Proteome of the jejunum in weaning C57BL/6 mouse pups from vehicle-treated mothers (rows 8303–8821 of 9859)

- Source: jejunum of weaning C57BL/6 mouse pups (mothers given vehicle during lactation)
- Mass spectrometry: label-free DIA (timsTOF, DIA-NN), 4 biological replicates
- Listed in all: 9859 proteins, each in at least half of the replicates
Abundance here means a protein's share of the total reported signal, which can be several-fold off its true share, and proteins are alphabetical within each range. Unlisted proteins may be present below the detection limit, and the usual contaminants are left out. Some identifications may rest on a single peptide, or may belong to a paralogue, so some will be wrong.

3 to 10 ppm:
4930522L14Rik (RIKEN cDNA 4930522L14 gene); A2m (Alpha-2-macroglobulin-P); Abca9 (ATP-binding cassette sub-family A member 9); Abcc6 (ATP-binding cassette sub-family C member 6); Acot6 (Acyl-coenzyme A thioesterase 6); Adamts17 (ADAM metallopeptidase with thrombospondin type 1 motif 17); Adat1 (tRNA-specific adenosine deaminase 1); Adcy3 (Adenylate cyclase type 3); Adipor2 (Adiponectin receptor protein 2); Adra2a (Alpha-2A adrenergic receptor); Afap1l1 (Actin filament-associated protein 1-like 1); Ago3 (Protein argonaute-3); Ahdc1 (Transcription factor Gibbin); Aktip (AKT-interacting protein); Alg3 (Dol-P-Man:Man(5)GlcNAc(2)-PP-Dol alpha-1,3-mannosyltransferase); Alkbh8 (tRNA (carboxymethyluridine(34)-5-O)-methyltransferase ALKBH8); Amot (Angiomotin).
Ankh (Mineralization regulator ANKH); Ankrd9 (Ankyrin repeat domain-containing protein 9); Ap5m1 (AP-5 complex subunit mu-1); Apbb2 (Amyloid beta precursor protein binding family B member 2); Arap2 (Arf-GAP with Rho-GAP domain, ANK repeat and PH domain-containing protein 2); Arhgap23 (Rho GTPase-activating protein 23); Arhgap9 (ArhGAP9); Arhgef15 (Rho guanine nucleotide exchange factor 15); Arhgef25 (Rho guanine nucleotide exchange factor 25); Arsk (Arylsulfatase K); Asb3 (Ankyrin repeat and SOCS box protein 3); Atf2 (Cyclic AMP-dependent transcription factor ATF-2); Atf7 (Cyclic AMP-dependent transcription factor ATF-7); Atg4a (Cysteine protease ATG4A); Atp10b (Phospholipid-transporting ATPase VB); Atp6v0c (V-type proton ATPase 16 kDa proteolipid subunit c); Atpsckmt (ATP synthase subunit C lysine N-methyltransferase).
Atrn (Attractin); Aurka (Aurora kinase A); B1ARW8 (Uncharacterized protein C1orf122 homolog); B9d1 (B9 domain-containing protein 1); Banp (Protein BANP); Bbip1 (BBSome interacting protein 1); Bcl2 (Apoptosis regulator Bcl-2); Bcl2l11 (Bcl-2-like protein 11); Bcl7a (B-cell CLL/lymphoma 7 protein family member A); Bhlhe40 (Class E basic helix-loop-helix protein 40); Bicdl2 (BICD family-like cargo adapter 2); Birc5 (Baculoviral IAP repeat-containing protein 5); Bmp3 (Bone morphogenetic protein 3); Bnip5 (Protein BNIP5); Bod1 (Biorientation of chromosomes in cell division protein 1); Bpifb9a (Vomeromodulin); Bpifb9b (BPI fold containing family B, member 9B).
Brsk2 (Serine/threonine-protein kinase BRSK2); Btbd9 (BTB/POZ domain-containing protein 9); C2cd2 (C2 domain-containing protein 2); C8a (Complement component C8 alpha chain); Cachd1 (VWFA and cache domain-containing protein 1); Cadps2 (Calcium-dependent secretion activator 2); Calhm2 (Calcium homeostasis modulator protein 2); Camk2b (Calcium/calmodulin-dependent protein kinase type II subunit beta); Camlg (Guided entry of tail-anchored proteins factor CAMLG); Capn15 (Calpain-15); Capn9 (Calpain-9); Card6 (Caspase recruitment domain family, member 6); Casp12 (Caspase-12); Casq2 (Calsequestrin-2); Ccdc149 (Coiled-coil domain containing 149); Ccdc28b (Coiled-coil domain-containing protein 28B); Ccnb1 (G2/mitotic-specific cyclin-B1).
Ccnt2 (Cyclin-T2); Cd22 (B-cell receptor CD22); Cd84 (SLAM family member 5); Cdkn1a (Cyclin-dependent kinase inhibitor 1); Ceacam18 (Cell adhesion molecule CEACAM18); Cebpa (CCAAT/enhancer-binding protein alpha); Cebpd (CCAAT/enhancer-binding protein delta); Cemip (Cell migration-inducing and hyaluronan-binding protein); Cenpx (Centromere protein X); Cep41 (Centrosomal protein of 41 kDa); Cep57 (Centrosomal protein of 57 kDa); Cers5 (Ceramide synthase 5); Cfap36 (Cilia- and flagella-associated protein 36); Chia (Acidic mammalian chitinase); Chtf8 (Chromosome transmission fidelity protein 8 homolog); Cic (Protein capicua homolog); Cir1 (Corepressor interacting with RBPJ 1).
Clec7a (C-type lectin domain family 7 member A); Clmp (CXADR-like membrane protein); Cmtr2 (Cap-specific mRNA (nucleoside-2'-O-)-methyltransferase 2); Cntfr (Ciliary neurotrophic factor receptor subunit alpha); Col6a6 (Collagen alpha-6(VI) chain); Cop1 (E3 ubiquitin-protein ligase COP1); Cpb2 (Carboxypeptidase B2); Cpne4 (Copine-4); Cpne8 (Copine-8); Crispld2 (Cysteine-rich secretory protein LCCL domain-containing 2); Csgalnact2 (Chondroitin sulfate N-acetylgalactosaminyltransferase 2); Cst6 (Cystatin E/M); Ctbs (Di-N-acetylchitobiase); Ctdsp2 (Carboxy-terminal domain RNA polymerase II polypeptide A small phosphatase 2); Cuedc2 (CUE domain-containing protein 2); Cyb5d2 (Neuferricin); Dact3 (Dapper homolog 3).
Dcaf10 (DDB1- and CUL4-associated factor 10); Dclk2 (Serine/threonine-protein kinase DCLK2); Dcun1d3 (DCN1-like protein 3); Ddx11 (ATP-dependent DNA helicase DDX11); Ddx59 (Probable ATP-dependent RNA helicase DDX59); Derpc (Decreased expression in renal and prostate cancer protein); Dlc1 (Rho GTPase-activating protein 7); Dll4 (Delta-like protein 4); Dmxl2 (DmX-like protein 2); Dnajb9 (DnaJ homolog subfamily B member 9); Dok3 (Docking protein 3); Dpep2 (Dipeptidase 2); Dusp12 (Dual specificity protein phosphatase 12); Dvl1 (Segment polarity protein dishevelled homolog DVL-1); Ect2 (Protein ECT2); Edem1 (ER degradation-enhancing alpha-mannosidase-like protein 1); Eeig1 (Early estrogen-induced gene 1 protein).
Eif2ak4 (eIF-2-alpha kinase GCN2); Eif5a2 (Eukaryotic translation initiation factor 5A-2); Elovl1 (Very long chain fatty acid elongase 1); Emsy (BRCA2-interacting transcriptional repressor EMSY); Ercc5 (DNA excision repair protein ERCC-5); Erfe (Erythroferrone); Ern1 (Serine/threonine-protein kinase/endoribonuclease IRE1); Ern2 (Serine/threonine-protein kinase/endoribonuclease IRE2); Esrrg (Estrogen-related receptor gamma); Ess2 (Splicing factor ESS-2 homolog); Etfrf1 (Electron transfer flavoprotein regulatory factor 1); Evi2b (Protein EVI2B); Evi5l (Ecotropic viral integration site 5 like); Fam120b (Constitutive coactivator of peroxisome proliferator-activated receptor gamma); Fam13b (Protein FAM13B); Fam193a (Protein FAM193A); Fam83d (Protein FAM83D).
Fam83e (Protein FAM83E); Fance (Fanconi anemia, complementation group E); Fastkd1 (FAST kinase domain-containing protein 1, mitochondrial); Fat4 (Protocadherin Fat 4); Fbxl4 (F-box/LRR-repeat protein 4); Fbxo33 (F-box only protein 33); Fbxw17 (F-box and WD-40 domain protein 17); Fbxw8 (F-box/WD repeat-containing protein 8); Fbxw9 (F-box/WD repeat-containing protein 9); Fcgr3 (Low affinity immunoglobulin gamma Fc region receptor III); Fchsd1 (F-BAR and double SH3 domains protein 1); Fdxacb1 (Ferredoxin-fold anticodon-binding domain-containing protein 1 homolog); Fgd2 (FYVE, RhoGEF and PH domain-containing protein 2); Fgd5 (FYVE, RhoGEF and PH domain-containing protein 5); Fgd6 (FYVE, RhoGEF and PH domain-containing protein 6); Fgfr1 (Fibroblast growth factor receptor 1); Fignl1 (Fidgetin-like protein 1).
Flcn (Folliculin); Flt4 (Vascular endothelial growth factor receptor 3); Fmod (Fibromodulin); FRRS1 (Ferric-chelate reductase 1); Fry (Protein furry homolog); G6pc3 (Glucose-6-phosphatase 3); Gata5 (Transcription factor GATA-5); Gbp8 (Guanylate-binding protein 8); Gem (GTP-binding protein GEM); Gemin8 (Gem-associated protein 8); Gfra1 (GDNF family receptor alpha-1); Gimap8 (GTPase IMAP family member 8); Gkap1 (G kinase-anchoring protein 1); Gls2 (Glutaminase liver isoform, mitochondrial); Gmcl1 (Germ cell-less protein-like 1); Gnb5 (Guanine nucleotide-binding protein subunit beta-5); Gpbp1l1 (Vasculin-like protein 1).
Gpsm1 (G-protein-signaling modulator 1); Gpsm3 (G-protein-signaling modulator 3); Grap2 (GRB2-related adaptor protein 2); Grb10 (Growth factor receptor-bound protein 10); Grp (Gastrin-releasing peptide); Gstcd (Glutathione S-transferase C-terminal domain-containing protein); Haghl (Hydroxyacylglutathione hydrolase-like protein); Haus7 (HAUS augmin-like complex subunit 7); Hcfc2 (Host cell factor 2); Hdac10 (Polyamine deacetylase HDAC10); Hdac11 (Histone deacetylase 11); Heca (Hdc homolog, cell cycle regulator); Heg1 (Protein HEG homolog 1); Herc3 (Hect domain and RLD 3); Higd2a (HIG1 domain family member 2A); Hmces (Abasic site processing protein HMCES); Hmgxb4 (High mobility group protein 2-like 1).
Hp (Haptoglobin); Hps3 (BLOC-2 complex member HPS3); Htra3 (Serine protease HTRA3); Ica1 (Islet cell autoantigen 1); Ifi44 (Interferon-induced protein 44); Ifit3b (Interferon-induced protein with tetratricopeptide repeats 3B); Ift27 (Intraflagellar transport protein 27 homolog); Ighv5-15; Ighv5-9-1; Igkv2-109 (Immunoglobulin kappa variable 2-109); Igkv4-53 (Immunoglobulin kappa variable 4-53); Igkv4-57 (Immunoglobulin kappa variable 4-57); Igkv5-48 (Immunoglobulin kappa variable 5-48); Igkv8-24 (Immunoglobulin kappa chain variable 8-24); Igkv9-124 (Immunoglobulin kappa chain variable 9-124); Ikzf1 (DNA-binding protein Ikaros); Il4r (Interleukin-4 receptor subunit alpha).
Impact (Protein IMPACT); Irf1 (Interferon regulatory factor 1); Irf5 (Interferon regulatory factor 5); Itprip (Inositol 1,4,5-trisphosphate receptor-interacting protein); Jag1 (Protein jagged-1); Jcad (Junctional cadherin 5-associated protein); Jmy (Junction-mediating and -regulatory protein); Kansl3 (KAT8 regulatory NSL complex subunit 3); Katnb1 (Katanin p80 WD40 repeat-containing subunit B1); Kcnab2 (Voltage-gated potassium channel subunit beta-2); Kcnn4 (Intermediate conductance calcium-activated potassium channel protein 4); Kctd17 (Potassium channel tetramerisation domain containing 17); Kdf1 (Keratinocyte differentiation factor 1); Kifap3 (Kinesin-associated protein 3); Kifc3 (Kinesin-like protein KIFC3); Klhl20 (Kelch-like protein 20); Knstrn (Small kinetochore-associated protein).
Lamtor4 (Ragulator complex protein LAMTOR4); Ldhd (Probable D-lactate dehydrogenase, mitochondrial); Leg1 (Protein LEG1 homolog); Leng1 (Leukocyte receptor cluster member 1 homolog); Lgr4 (Leucine-rich repeat-containing G-protein coupled receptor 4); Lig4 (DNA ligase 4); Lin52 (Protein lin-52 homolog); Lipt1 (Lipoyl amidotransferase LIPT1, mitochondrial); Lmbrd1 (Lysosomal cobalamin transport escort protein LMBD1); Lpcat4 (Lysophospholipid acyltransferase LPCAT4); Lrr1 (Leucine-rich repeat protein 1); Lrrc14 (Leucine-rich repeat-containing protein 14); Lrrc58 (Leucine-rich repeat-containing protein 58); Lrrn4cl (LRRN4 C-terminal-like protein); Ltc4s (Leukotriene C4 synthase); Lto1 (Protein LTO1 homolog); Ly6h (Lymphocyte antigen 6H).
Lysmd1 (LysM and putative peptidoglycan-binding domain-containing protein 1); Lztr1 (Leucine-zipper-like transcriptional regulator 1); Maf1 (Repressor of RNA polymerase III transcription MAF1 homolog); Mafg (Transcription factor MafG); Map2k5 (Dual specificity mitogen-activated protein kinase kinase 5); Map3k11 (Mitogen-activated protein kinase kinase kinase 11); Map3k6 (Mitogen-activated protein kinase kinase kinase 6); Marveld1 (MARVEL domain-containing protein 1); Mb21d2 (Nucleotidyltransferase MB21D2); Mbtd1 (MBT domain-containing protein 1); Megf6 (Multiple epidermal growth factor-like domains protein 6); Men1 (Menin); Mettl18 (Histidine protein methyltransferase 1 homolog); Mgat4b (Alpha-1,3-mannosyl-glycoprotein 4-beta-N-acetylglucosaminyltransferase B); Mgmt (Methylated-DNA--protein-cysteine methyltransferase); Mgp (Matrix Gla protein); Mgrn1 (E3 ubiquitin-protein ligase MGRN1).
Midn (Midnolin); Mink1 (Misshapen-like kinase 1); Mllt3 (Protein AF-9); Mpdz (Multiple PDZ domain protein); Mpp2 (MAGUK p55 subfamily member 2); Mpv17l2 (Mpv17-like protein 2); Mras (Ras-related protein M-Ras); Mrpl52 (Large ribosomal subunit protein mL52); Mrs2 (Magnesium transporter MRS2 homolog, mitochondrial); Msh3 (DNA mismatch repair protein Msh3); Msrb1 (Methionine-R-sulfoxide reductase B1); Mtfr1 (Mitochondrial fission regulator 1); Mtg2 (Mitochondrial ribosome-associated GTPase 2); Mthfr (Methylenetetrahydrofolate reductase (NADPH)); Mtrf1 (Peptide chain release factor 1, mitochondrial); Mtrfr (Mitochondrial translation release factor in rescue); Mtrr (Methionine synthase reductase).
Muc5b (Mucin-2); Mup5 (Major urinary protein 5); Mvb12b (Multivesicular body subunit 12B); Myl4 (Myosin light chain 4); Mysm1 (Deubiquitinase MYSM1); N4bp2 (NEDD4-binding protein 2-like 2); Naip5 (Baculoviral IAP repeat-containing protein 1e); Natd1 (Protein NATD1); Ncoa7 (Nuclear receptor coactivator 7); Ndor1 (NADPH-dependent diflavin oxidoreductase 1); Ndst2 (Bifunctional heparan sulfate N-deacetylase/N-sulfotransferase 2); Neil1 (Endonuclease 8-like 1); Nfkbie (NF-kappa-B inhibitor epsilon); Nkap (NF-kappa-B-activating protein); Nol3 (Nucleolar protein 3); Nos1ap (Carboxyl-terminal PDZ ligand of neuronal nitric oxide synthase protein); Notch1 (Neurogenic locus notch homolog protein 1).
Nprl3 (GATOR1 complex protein NPRL3); Nr1d1 (Nuclear receptor subfamily 1 group D member 1); Nr2c1 (Nuclear receptor subfamily 2 group C member 1); Nrg1 (Pro-neuregulin-1, membrane-bound isoform); Nuf2 (Kinetochore protein Nuf2); Nus1 (Dehydrodolichyl diphosphate synthase complex subunit Nus1); Nxf7 (Nuclear RNA export factor 7); Obp1a (Odorant-binding protein 1a); Odf2 (Outer dense fiber protein 2); Opcml (Opioid binding protein/cell adhesion molecule-like); Orm1 (Alpha-1-acid glycoprotein 1); P33monox (Putative monooxygenase p33MONOX); Parp16 (Protein mono-ADP-ribosyltransferase PARP16); Parvg (Gamma-parvin); Pbx3 (Pre-B-cell leukemia transcription factor 3); Pclaf (PCNA-associated factor); Pcsk2 (Neuroendocrine convertase 2).
Pcsk9 (Proprotein convertase subtilisin/kexin type 9); Pde1a (Dual specificity calcium/calmodulin-dependent 3',5'-cyclic nucleotide phosphodiesterase 1A); Pde4c (3',5'-cyclic-AMP phosphodiesterase 4C); Pdzd2 (PDZ domain-containing protein 2); Pgap3 (GPI-specific phospholipase A2-like PGAP3); Phf1 (PHD finger protein 1); Phka2 (Phosphorylase b kinase regulatory subunit alpha, liver isoform); Phyhd1 (Phytanoyl-CoA dioxygenase domain-containing protein 1); Pik3ip1 (Phosphoinositide-3-kinase-interacting protein 1); Pla2g15 (Lysosomal phospholipase A and acyltransferase); Plcl1 (Inactive phospholipase C-like protein 1); Plekhg3 (Pleckstrin homology domain-containing family G member 3); Plekhh1 (Pleckstrin homology domain-containing family H member 1); Plekhj1 (Pleckstrin homology domain-containing family J member 1); Plin1 (Perilipin-1); Plin2 (Perilipin-2); Plxnd1 (Plexin-D1).
Pole2 (DNA polymerase epsilon subunit 2); Pole4 (DNA polymerase epsilon subunit 4); Polr2m (DNA-directed RNA polymerase II subunit GRINL1A); Ppp1r13l (RelA-associated inhibitor); Ppp1r14b (Protein phosphatase 1 regulatory subunit 14B); Ppp2r3c (Serine/threonine-protein phosphatase 2A regulatory subunit B'' subunit gamma); Prelid2 (PRELI domain-containing protein 2); Prelid3b (PRELI domain containing protein 3B); Prkce (Protein kinase C epsilon type); Prkch (Protein kinase C eta type); Prkcq (Protein kinase C theta type); Prkd3 (Serine/threonine-protein kinase D3); Proc (Vitamin K-dependent protein C); Prr15l (Proline-rich protein 15-like protein); Prss23 (Serine protease 23); Psmc3ip (Homologous-pairing protein 2 homolog); Pstpip1 (Proline-serine-threonine phosphatase-interacting protein 1).
Ptpn13 (Tyrosine-protein phosphatase non-receptor type 13); Ptpn21 (Tyrosine-protein phosphatase non-receptor type 21); Pxmp4 (Peroxisomal membrane protein 4); Q0VG49 (Uncharacterized protein C15orf61 homolog); Q9CWB7 (Glutaredoxin-like protein C5orf63 homolog); Q9D9H8 (Mitochondrial protein C2orf69 homolog); Qprt (Nicotinate-nucleotide pyrophosphorylase [carboxylating]); Rab28 (Ras-related protein Rab-28); Rab2b (Ras-related protein Rab-2B); Rab44 (Ras-related protein Rab-44); Rad1 (Cell cycle checkpoint protein RAD1); Rad17 (Cell cycle checkpoint protein RAD17); Rassf7 (Ras association domain-containing protein 7); Rbbp8nl (RBBP8 N-terminal like); Rbis (Ribosomal biogenesis factor); Rbm4b (RNA-binding protein 4B); Rcan1 (Calcipressin-1).
Rce1 (CAAX prenyl protease 2); Reep1 (Receptor expression-enhancing protein 1); Rell1 (RELT-like protein 1); Resf1 (Retroelement silencing factor 1); Ret (Proto-oncogene tyrosine-protein kinase receptor Ret); Rgcc (Regulator of cell cycle RGCC); Rgl2 (Ral guanine nucleotide dissociation stimulator-like 2); Rhou (Rho-related GTP-binding protein RhoU); Ric1 (Guanine nucleotide exchange factor subunit RIC1); Rilpl2 (RILP-like protein 2); Rlf (Rearranged L-myc fusion sequence); Rlig1 (RNA ligase 1); Rnf11 (RING finger protein 11); Rnf121 (E3 ubiquitin ligase Rnf121); Rnf138 (E3 ubiquitin-protein ligase RNF138); Rnf149 (E3 ubiquitin-protein ligase RNF149); Rnf220 (E3 ubiquitin-protein ligase Rnf220).
Rnf32 (RING finger protein 32); Rnf41 (E3 ubiquitin-protein ligase NRDP1); Rnf8 (E3 ubiquitin-protein ligase RNF8); Rnft1 (E3 ubiquitin-protein ligase RNFT1); Rnpepl1 (Aminopeptidase RNPEPL1); Rogdi (Protein rogdi homolog); Rpgr (X-linked retinitis pigmentosa GTPase regulator); Rundc1 (RUN domain-containing protein 1); Scai (Protein SCAI); Scaper (S phase cyclin A-associated protein in the ER); Scgb1b27 (ABPA27); Scnm1 (Sodium channel modifier 1); Sct (Secretin); Selp (P-selectin); Senp2 (Sentrin-specific protease 2); Serinc2 (Serine incorporator 2); Setx (Probable helicase senataxin).
Sgk2 (Serine/threonine-protein kinase Sgk2); Sinhcaf (SIN3-HDAC complex-associated factor); Sipa1l2 (Signal-induced proliferation-associated 1-like protein 2); Ski (Ski oncogene); Slc19a1 (Reduced folate transporter); Slc1a3 (Excitatory amino acid transporter 1); Slc20a1 (Sodium-dependent phosphate transporter 1); Slc27a3 (Long-chain fatty acid transport protein 3); Slc2a9 (Solute carrier family 2, facilitated glucose transporter member 9); Slc35f6 (Solute carrier family 35 member F6); Slc37a1 (Glucose-6-phosphate exchanger SLC37A1); Slc7a6 (Y+L amino acid transporter 2); Slc9a6 (Sodium/hydrogen exchanger 6); Snrnp35 (U11/U12 small nuclear ribonucleoprotein 35 kDa protein); Snx16 (Sorting nexin-16); Snx19 (Sorting nexin-19); Snx25 (Sorting nexin-25).
Snx30 (Sorting nexin-30); Snx33 (Sorting nexin-33); Spata13 (Spermatogenesis-associated protein 13); Spindoc (Spindlin interactor and repressor of chromatin-binding protein); Spp2 (Secreted phosphoprotein 24); Srd5a3 (Polyprenal reductase); Srfbp1 (Serum response factor-binding protein 1); Srpk2 (SRSF protein kinase 2); Srpx (Sushi-repeat-containing protein SRPX); Stat5a (Signal transducer and activator of transcription 5A); Steap4 (Metalloreductase STEAP4); Stk11ip (Serine/threonine-protein kinase 11-interacting protein); Strada (STE20-related kinase adapter protein alpha); Stxbp4 (Syntaxin-binding protein 4); Sulf2 (Extracellular sulfatase Sulf-2); Supt20h (Transcription factor SPT20 homolog); Synj2 (Synaptojanin-2).
Taf3 (Transcription initiation factor TFIID subunit 3); Taf8 (Transcription initiation factor TFIID subunit 8); Tasor (Protein TASOR); Tbc1d14 (TBC1 domain family member 14); Tbxa2r (Thromboxane A2 receptor); Tceal5 (Transcription elongation factor A protein-like 5); Tceanc2 (Transcription elongation factor A N-terminal and central domain-containing protein 2); Tcf12 (Transcription factor 12); Tcp11l2 (T-complex protein 11-like protein 2); Tdrkh (Tudor and KH domain-containing protein); Tepsin (AP-4 complex accessory subunit Tepsin); Terf1 (Telomeric repeat-binding factor 1); Tesl1 (Testin); Tgfbr1 (TGF-beta receptor type-1); Th (Tyrosine 3-monooxygenase); Tie1 (Tyrosine-protein kinase receptor Tie-1); Timp2 (Metalloproteinase inhibitor 2).
Tlk2 (Serine/threonine-protein kinase tousled-like 2); Tlr12 (Toll-like receptor 12); Tm2d3 (TM2 domain-containing protein 3); Tmco4 (Transmembrane and coiled-coil domain-containing protein 4); Tmem115 (Transmembrane protein 115); Tmem128 (Transmembrane protein 128); Tmem184a (Transmembrane protein 184A); Tmem51 (Transmembrane protein 51); Tmprss2 (Transmembrane protease serine 2); Tnfrsf14 (Tumor necrosis factor receptor superfamily member 14); Tnip2 (TNFAIP3-interacting protein 2); Tns4 (Tensin-4); Togaram1 (TOG array regulator of axonemal microtubules protein 1); Tpbgl (Trophoblast glycoprotein-like); Tpx2 (Targeting protein for Xklp2); Traf3 (TNF receptor-associated factor 3); Traf3ip2 (E3 ubiquitin ligase TRAF3IP2).
Trim30d (Tripartite motif-containing 30D); Trmt44 (Probable tRNA (uracil-O(2)-)-methyltransferase); Tsen15 (tRNA-splicing endonuclease subunit Sen15); Tsku (Tsukushi); Ttc14 (Tetratricopeptide repeat protein 14); Ttc17 (Tetratricopeptide repeat protein 17); Ttc33 (Tetratricopeptide repeat protein 33); Ttyh3 (Protein tweety homolog 3); Tubgcp6 (Gamma-tubulin complex component 6); Tulp3 (Tubby-related protein 3); Twnk (Twinkle mtDNA helicase); Tyw3 (tRNA wybutosine-synthesizing protein 3 homolog); Ugt2b36 (UDP-glucuronosyltransferase); Uimc1 (BRCA1-A complex subunit RAP80); Uqcc5 (Ubiquinol-cytochrome c reductase complex assembly factor 5); Usb1 (U6 snRNA phosphodiesterase 1); Ushbp1 (Harmonin-binding protein USHBP1).
Usp11 (Ubiquitin carboxyl-terminal hydrolase 11); Usp36 (Ubiquitin carboxyl-terminal hydrolase 36); Usp42 (Ubiquitin carboxyl-terminal hydrolase 42); Uvssa (UV-stimulated scaffold protein A); Uxs1 (UDP-glucuronic acid decarboxylase 1); Vamp4 (Vesicle-associated membrane protein 4); Vcpkmt (Protein N-lysine methyltransferase METTL21D); Vgf (Neurosecretory protein VGF); Vmac (Vimentin-type intermediate filament-associated coiled-coil protein); Wdfy2 (WD repeat and FYVE domain-containing protein 2); Wdr47 (WD repeat-containing protein 47); Wdr59 (GATOR2 complex protein WDR59); Wdsub1 (WD repeat, SAM and U-box domain-containing protein 1); Whamm (WASP homolog-associated protein with actin, membranes and microtubules); Wnt5b (Protein Wnt-5b); Wrap53 (Telomerase Cajal body protein 1); Wrap73 (WD repeat-containing protein WRAP73).
Xpr1 (Solute carrier family 53 member 1); Yae1d1 (Yae1 domain containing 1); Ythdf1 (YTH domain-containing family protein 1); Zap70 (Tyrosine-protein kinase ZAP-70); Zbtb1 (Zinc finger and BTB domain-containing protein 1); Zbtb2 (Zinc finger and BTB domain containing 2); Zbtb33 (Transcriptional regulator Kaiso); Zc3h3 (Zinc finger CCCH domain-containing protein 3); Zcchc7 (Zinc finger CCHC domain-containing protein 7); Zdhhc12 (Palmitoyltransferase ZDHHC12); Zeb2 (Zinc finger E-box-binding homeobox 2); Zfand3 (AN1-type zinc finger protein 3); Zfp14 (Zinc finger protein 14); Zfp217 (Zinc finger protein 217); Zfp266 (Zinc finger protein 266); Zfp362 (Zinc finger protein 362); Zfp37 (Zinc finger protein 37).
Zfp512b; Zfp930 (Zinc finger protein 930); Znf260 (Zinc finger protein 260); Znf277 (Zinc finger protein 277); Znf319 (Zinc finger protein 319); Znf32 (Zinc finger protein 32); Znf335 (Zinc finger protein 335); Znf451 (E3 SUMO-protein ligase ZNF451); Znf48 (Zinc finger protein 48).